**Daphnia magna Myosin-2 essential light chain (APZ42_022783) [A0A0P5PCD4]**

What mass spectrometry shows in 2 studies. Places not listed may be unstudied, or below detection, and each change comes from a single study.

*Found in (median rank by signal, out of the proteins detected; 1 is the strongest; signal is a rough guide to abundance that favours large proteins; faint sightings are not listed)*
whole body; rank 200 of 4400 (1 study)
gut; rank 270 of 5000 (1 study)
whole organism; rank 510 of 2300 (1 study)